# TOR signaling pathway regulator (TIPRL) in Chlorocebus sabaeus [A0A0D9RF78]

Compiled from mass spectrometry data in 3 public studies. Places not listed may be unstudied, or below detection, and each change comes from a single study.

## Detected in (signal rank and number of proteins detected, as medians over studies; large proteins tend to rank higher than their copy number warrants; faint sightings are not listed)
  COS-7 cells | #2100 of 7900 (1 study)
  Vero E6 cells (Chlorocebus sabaeus with Severe acute respiratory syndrome coronavirus 2) | #2700 of 5200 (2 studies, 2000 to 3400)
  Vero E6 cells | #2800 of 5100 (2 studies, 1600 to 4000)